SHR3 (Secretory component protein SHR3) in Saccharomyces cerevisiae

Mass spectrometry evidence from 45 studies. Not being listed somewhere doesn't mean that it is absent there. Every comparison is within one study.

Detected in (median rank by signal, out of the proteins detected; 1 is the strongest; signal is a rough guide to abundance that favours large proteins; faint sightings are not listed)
cultured cells | no. 1500 of 3500 (37 studies, middle half 1100 to 1700)

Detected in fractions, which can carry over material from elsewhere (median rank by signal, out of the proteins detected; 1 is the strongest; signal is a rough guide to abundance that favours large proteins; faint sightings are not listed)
cultured cells, ER membranes, Rtn1 immunoisolation | no. 100 of 1600 (1 study)
cultured cells, 6,000 g pellet | no. 320 of 4000 (1 study)
cultured cells, 1,000 g pellet | no. 440 of 3900 (1 study)
cultured cells, 3,000 g pellet | no. 440 of 3900 (1 study)
cultured cells, carbonate-washed membranes | no. 380 of 2900 (1 study)
cultured cells, 12,000 g pellet | no. 460 of 3600 (1 study)
cultured cells, mitochondria | no. 530 of 3000 (3 studies, 370 to 870)
cultured cells, ER membranes, Elo3 immunoisolation | no. 470 of 2100 (1 study)
cultured cells, vacuoles | no. 500 of 2100 (1 study)
cultured cells, vacuolar membrane | no. 640 of 2600 (1 study)
cultured cells, nucleus | no. 790 of 3400 (1 study)
cultured cells, crude membranes | no. 980 of 3500 (1 study)

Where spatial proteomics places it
endoplasmic reticulum | yeast cells

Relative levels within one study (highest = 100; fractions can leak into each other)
fractions of cultured cells: ER membranes, Rtn1 immunoisolation 100, carbonate-washed membranes 19, crude membranes 8, whole 3
fractions of cultured cells: 6,000 g pellet 100, 3,000 g pellet 96, 1,000 g pellet 87, 12,000 g pellet 48, down to 24,000 g pellet 12

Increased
nitrogen limitation (C/N 30) vs carbon limitation — Saccharomyces cerevisiae chemostat cultures at dilution rate 0.2 per hour — 2x (n=2)
nitrogen limitation (C/N 50) vs carbon limitation — Saccharomyces cerevisiae chemostat cultures at dilution rate 0.2 per hour — 2.3x (n=2)
nitrogen limitation (C/N 115) vs carbon limitation — Saccharomyces cerevisiae chemostat cultures at dilution rate 0.2 per hour — 2x (n=2)

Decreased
ubc4 deletion vs wild type — exponentially growing Saccharomyces cerevisiae W303 cells in YEPD medium at 25 °C — 1.3x (n=3)
desiccated and rehydrated soluble fraction vs total lysate — clarified lysate of Saccharomyces cerevisiae BY4742 cells from log-phase culture — 2.9x (n=3)

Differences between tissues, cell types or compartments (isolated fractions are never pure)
Elo3-isolated ER membranes vs whole cell lysate — Saccharomyces cerevisiae cells expressing Elo3 bait grown in SCD complete medium — 28x higher (n=3)
Rtn1-isolated ER membranes vs whole cell lysate — Saccharomyces cerevisiae cells expressing Rtn1 bait grown in SCD complete medium — 21x higher (n=3)